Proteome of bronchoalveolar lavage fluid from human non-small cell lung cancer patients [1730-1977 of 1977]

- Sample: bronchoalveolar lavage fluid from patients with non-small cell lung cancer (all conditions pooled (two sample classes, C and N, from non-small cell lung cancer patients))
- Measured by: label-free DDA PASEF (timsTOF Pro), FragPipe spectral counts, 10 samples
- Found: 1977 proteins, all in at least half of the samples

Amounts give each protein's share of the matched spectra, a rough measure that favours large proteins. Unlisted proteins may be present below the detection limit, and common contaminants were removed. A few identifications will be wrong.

- KARS1 | 25 ppm, seen in 7 of 10
- CFL2 | 25 ppm, seen in 6 of 10
- LFNG | 25 ppm, seen in 6 of 10
- STAU1 | 25 ppm, seen in 6 of 10
- ADGRE3 | 25 ppm, seen in 5 of 10
- ECI1 | 25 ppm, seen in 5 of 10
- SNRPD2 | 25 ppm, seen in 5 of 10
- COL6A2 | 25 ppm, seen in 6 of 10
- SIRPB1 | 24 ppm, seen in 6 of 10
- RAB1B | 24 ppm, seen in 6 of 10
- PLSCR1 | 24 ppm, seen in 6 of 10
- PRG2 | 24 ppm, seen in 6 of 10
- SDCBP2 | 24 ppm, seen in 5 of 10
- DBH | 24 ppm, seen in 5 of 10
- RPL3 | 24 ppm, seen in 6 of 10
- PPP3R1 | 24 ppm, seen in 7 of 10
- TXN2 | 24 ppm, seen in 5 of 10
- CCT3 | 24 ppm, seen in 7 of 10
- TCEA1 | 24 ppm, seen in 6 of 10
- PCBD1 | 24 ppm, seen in 5 of 10
- CPVL | 24 ppm, seen in 5 of 10
- PIP4K2A | 24 ppm, seen in 7 of 10
- FAM114A1 | 24 ppm, seen in 5 of 10
- HNRNPA0 | 24 ppm, seen in 5 of 10
- HNRNPDL | 24 ppm, seen in 5 of 10
- MAPRE2 | 24 ppm, seen in 6 of 10
- THTPA | 24 ppm, seen in 5 of 10
- DNAJC5 | 24 ppm, seen in 5 of 10
- HMGN1 | 24 ppm, seen in 6 of 10
- PSIP1 | 24 ppm, seen in 7 of 10
- PHPT1 | 23 ppm, seen in 5 of 10
- HLA-DMB | 23 ppm, seen in 7 of 10
- PAK1 | 23 ppm, seen in 7 of 10
- THY1 | 23 ppm, seen in 6 of 10
- PRRT1B | 23 ppm, seen in 5 of 10
- CIAPIN1 | 23 ppm, seen in 6 of 10
- LPP | 23 ppm, seen in 6 of 10
- TACC2 | 23 ppm, seen in 6 of 10
- ENO3 | 23 ppm, seen in 5 of 10
- RAP1A | 23 ppm, seen in 7 of 10
- PTPA | 23 ppm, seen in 5 of 10
- TFRC | 23 ppm, seen in 5 of 10
- SLC44A2 | 23 ppm, seen in 5 of 10
- RUFY1 | 23 ppm, seen in 5 of 10
- SHANK2 | 23 ppm, seen in 7 of 10
- SMPDL3B | 22 ppm, seen in 5 of 10
- CAPRIN1 | 22 ppm, seen in 6 of 10
- PXN | 22 ppm, seen in 5 of 10
- GALNT3 | 22 ppm, seen in 6 of 10
- DYSF | 22 ppm, seen in 5 of 10
- PLCG2 | 22 ppm, seen in 5 of 10
- DIAPH1 | 22 ppm, seen in 5 of 10
- POTEKP | 22 ppm, seen in 7 of 10
- IGHV3-15 | 22 ppm, seen in 5 of 10
- LRRFIP2 | 22 ppm, seen in 6 of 10
- AHCYL1 | 22 ppm, seen in 7 of 10
- MARCKSL1 | 22 ppm, seen in 6 of 10
- PCSK1N | 22 ppm, seen in 5 of 10
- VPS29 | 22 ppm, seen in 5 of 10
- RTN1 | 22 ppm, seen in 6 of 10
- STK33 | 22 ppm, seen in 5 of 10
- PTPRS | 22 ppm, seen in 5 of 10
- PFDN1 | 22 ppm, seen in 6 of 10
- REG3A | 22 ppm, seen in 5 of 10
- TUBB4A | 22 ppm, seen in 7 of 10
- THRAP3 | 21 ppm, seen in 5 of 10
- USP9X | 21 ppm, seen in 5 of 10
- CALML4 | 21 ppm, seen in 6 of 10
- WBP2 | 21 ppm, seen in 7 of 10
- SLURP2 | 21 ppm, seen in 6 of 10
- ADD3 | 21 ppm, seen in 6 of 10
- CCDC124 | 21 ppm, seen in 6 of 10
- VPS4A | 21 ppm, seen in 6 of 10
- TNXB | 21 ppm, seen in 6 of 10
- UBQLN1 | 21 ppm, seen in 5 of 10
- PSMC6 | 21 ppm, seen in 7 of 10
- COL21A1 | 21 ppm, seen in 5 of 10
- GNA13 | 21 ppm, seen in 5 of 10
- SGTA | 21 ppm, seen in 6 of 10
- B3GNT7 | 21 ppm, seen in 5 of 10
- BROX | 21 ppm, seen in 6 of 10
- RECK | 20 ppm, seen in 5 of 10
- CLEC12A | 20 ppm, seen in 5 of 10
- IGLL1 | 20 ppm, seen in 5 of 10
- PROC | 20 ppm, seen in 6 of 10
- DCTPP1 | 20 ppm, seen in 5 of 10
- CLIC4 | 20 ppm, seen in 5 of 10
- RRAS | 20 ppm, seen in 5 of 10
- STAT1 | 20 ppm, seen in 5 of 10
- DDX3X | 20 ppm, seen in 5 of 10
- UBL5 | 20 ppm, seen in 5 of 10
- B3GNT2 | 20 ppm, seen in 6 of 10
- EPDR1 | 20 ppm, seen in 5 of 10
- CBX5 | 20 ppm, seen in 5 of 10
- MGAT5 | 20 ppm, seen in 6 of 10
- PPM1A | 20 ppm, seen in 5 of 10
- BACC1 | 20 ppm, seen in 5 of 10
- BCAR1 | 20 ppm, seen in 6 of 10
- ICAM5 | 20 ppm, seen in 5 of 10
- GOLM2 | 20 ppm, seen in 5 of 10
- GNAI1 | 20 ppm, seen in 6 of 10
- RPL13A | 20 ppm, seen in 5 of 10
- FLOT2 | 19 ppm, seen in 6 of 10
- OXR1 | 19 ppm, seen in 5 of 10
- PTPRK | 19 ppm, seen in 5 of 10
- RPE | 19 ppm, seen in 5 of 10
- CX3CL1 | 19 ppm, seen in 5 of 10
- SPON1 | 19 ppm, seen in 5 of 10
- GNAI3 | 19 ppm, seen in 6 of 10
- MARS1 | 19 ppm, seen in 6 of 10
- OCIAD1 | 19 ppm, seen in 6 of 10
- INPP1 | 19 ppm, seen in 5 of 10
- PSMD2 | 19 ppm, seen in 5 of 10
- PSMD10 | 19 ppm, seen in 5 of 10
- WDR54 | 19 ppm, seen in 5 of 10
- ACLY | 19 ppm, seen in 6 of 10
- FAF1 | 19 ppm, seen in 6 of 10
- VWA5A | 19 ppm, seen in 5 of 10
- BCL2L13 | 19 ppm, seen in 5 of 10
- COL5A2 | 19 ppm, seen in 5 of 10
- EPB41L2 | 18 ppm, seen in 5 of 10
- HAAO | 18 ppm, seen in 5 of 10
- ACY1 | 18 ppm, seen in 5 of 10
- MUC15 | 18 ppm, seen in 6 of 10
- EPX | 18 ppm, seen in 5 of 10
- NAPA | 18 ppm, seen in 6 of 10
- SLC5A1 | 18 ppm, seen in 5 of 10
- SEPTIN2 | 18 ppm, seen in 5 of 10
- AARS1 | 18 ppm, seen in 5 of 10
- DDI2 | 18 ppm, seen in 5 of 10
- API5 | 18 ppm, seen in 6 of 10
- EPHB4 | 18 ppm, seen in 6 of 10
- RPA2 | 18 ppm, seen in 6 of 10
- IFNAR1 | 18 ppm, seen in 5 of 10
- PFKL | 18 ppm, seen in 5 of 10
- ELOC | 18 ppm, seen in 5 of 10
- SUPT5H | 18 ppm, seen in 5 of 10
- CPNE2 | 18 ppm, seen in 5 of 10
- MAX | 18 ppm, seen in 5 of 10
- DNAJA2 | 18 ppm, seen in 5 of 10
- IGF2 | 18 ppm, seen in 5 of 10
- H1-3 | 18 ppm, seen in 5 of 10
- ACP2 | 17 ppm, seen in 5 of 10
- ABCF1 | 17 ppm, seen in 6 of 10
- EGF | 17 ppm, seen in 6 of 10
- ACBD3 | 17 ppm, seen in 5 of 10
- GNPTG | 17 ppm, seen in 6 of 10
- GAPVD1 | 17 ppm, seen in 5 of 10
- DNAJB2 | 17 ppm, seen in 6 of 10
- RNF31 | 17 ppm, seen in 6 of 10
- DTD2 | 17 ppm, seen in 5 of 10
- CXCL2 | 17 ppm, seen in 6 of 10
- IGLV9-49 | 17 ppm, seen in 6 of 10
- F3 | 16 ppm, seen in 5 of 10
- DCDC2B | 16 ppm, seen in 5 of 10
- TLR2 | 16 ppm, seen in 6 of 10
- CYSTM1 | 16 ppm, seen in 6 of 10
- ADISSP | 16 ppm, seen in 5 of 10
- KHDRBS1 | 16 ppm, seen in 5 of 10
- PPIL1 | 16 ppm, seen in 5 of 10
- HSPA9 | 16 ppm, seen in 5 of 10
- PDLIM7 | 16 ppm, seen in 5 of 10
- PDS5A | 16 ppm, seen in 5 of 10
- LTBP4 | 16 ppm, seen in 5 of 10
- CFAP45 | 16 ppm, seen in 5 of 10
- RPL36A | 16 ppm, seen in 6 of 10
- RPS26 | 16 ppm, seen in 5 of 10
- NHLRC2 | 16 ppm, seen in 5 of 10
- ILF2 | 16 ppm, seen in 5 of 10
- SCART1 | 16 ppm, seen in 5 of 10
- EPPK1 | 15 ppm, seen in 6 of 10
- SAMD15 | 15 ppm, seen in 5 of 10
- ITGA3 | 15 ppm, seen in 5 of 10
- ARHGAP1 | 15 ppm, seen in 6 of 10
- BRK1 | 15 ppm, seen in 6 of 10
- KIT | 15 ppm, seen in 5 of 10
- CHMP4A | 15 ppm, seen in 5 of 10
- CFAP144 | 15 ppm, seen in 5 of 10
- HRAS | 15 ppm, seen in 5 of 10
- LRPAP1 | 15 ppm, seen in 5 of 10
- HADH | 15 ppm, seen in 5 of 10
- NENF | 15 ppm, seen in 5 of 10
- LBP | 15 ppm, seen in 5 of 10
- CCDC88B | 15 ppm, seen in 5 of 10
- ARHGAP45 | 15 ppm, seen in 5 of 10
- IFI35 | 15 ppm, seen in 5 of 10
- S100B | 15 ppm, seen in 5 of 10
- LY6E | 15 ppm, seen in 5 of 10
- CTSF | 15 ppm, seen in 5 of 10
- TWF1 | 14 ppm, seen in 5 of 10
- NUDT1 | 14 ppm, seen in 5 of 10
- ADCY1 | 14 ppm, seen in 5 of 10
- ARFGAP3 | 14 ppm, seen in 5 of 10
- PRRC2C | 14 ppm, seen in 5 of 10
- DKC1 | 14 ppm, seen in 5 of 10
- GMPPB | 14 ppm, seen in 5 of 10
- METAP1 | 14 ppm, seen in 5 of 10
- IGHV3-72 | 14 ppm, seen in 5 of 10
- CMBL | 14 ppm, seen in 5 of 10
- APLP2 | 14 ppm, seen in 5 of 10
- CD27 | 14 ppm, seen in 5 of 10
- NOTCH1 | 14 ppm, seen in 5 of 10
- PRAP1 | 14 ppm, seen in 5 of 10
- EMD | 14 ppm, seen in 5 of 10
- SARS1 | 14 ppm, seen in 5 of 10
- REXO2 | 14 ppm, seen in 5 of 10
- ARF6 | 14 ppm, seen in 5 of 10
- GFPT1 | 14 ppm, seen in 5 of 10
- HOATZ | 14 ppm, seen in 5 of 10
- CTNND1 | 14 ppm, seen in 5 of 10
- EFNB2 | 14 ppm, seen in 5 of 10
- TWSG1 | 14 ppm, seen in 5 of 10
- RHOB | 14 ppm, seen in 5 of 10
- ERI3 | 14 ppm, seen in 5 of 10
- CEP170 | 13 ppm, seen in 5 of 10
- SLTM | 13 ppm, seen in 5 of 10
- MUC19 | 13 ppm, seen in 5 of 10
- ATP6V1G1 | 13 ppm, seen in 5 of 10
- LRRC46 | 13 ppm, seen in 5 of 10
- IGHV3-74 | 13 ppm, seen in 5 of 10
- EIF3C | 13 ppm, seen in 5 of 10
- AP2A2 | 13 ppm, seen in 5 of 10
- METAP2 | 13 ppm, seen in 5 of 10
- VPS25 | 13 ppm, seen in 5 of 10
- VWA1 | 13 ppm, seen in 5 of 10
- BABAM1 | 13 ppm, seen in 5 of 10
- REG1A | 13 ppm, seen in 5 of 10
- RNASE6 | 13 ppm, seen in 5 of 10
- VPS28 | 13 ppm, seen in 5 of 10
- KCNAB2 | 13 ppm, seen in 5 of 10
- SMAP2 | 12 ppm, seen in 5 of 10
- MARK2 | 12 ppm, seen in 5 of 10
- FAM114A2 | 12 ppm, seen in 5 of 10
- RAB35 | 12 ppm, seen in 5 of 10
- CSE1L | 12 ppm, seen in 5 of 10
- SNX12 | 12 ppm, seen in 5 of 10
- ATG7 | 12 ppm, seen in 5 of 10
- PSMD6 | 12 ppm, seen in 5 of 10
- PLOD1 | 12 ppm, seen in 5 of 10
- UBQLN2 | 12 ppm, seen in 5 of 10
- POTEE | 12 ppm, seen in 5 of 10
- PDLIM2 | 12 ppm, seen in 5 of 10
- COL2A1 | 11 ppm, seen in 5 of 10
- IL6R | 11 ppm, seen in 5 of 10
- G3BP2 | 11 ppm, seen in 5 of 10
- IFT74 | 10 ppm, seen in 5 of 10
- PHACTR2 | 10 ppm, seen in 5 of 10
- MMRN2 | 10 ppm, seen in 5 of 10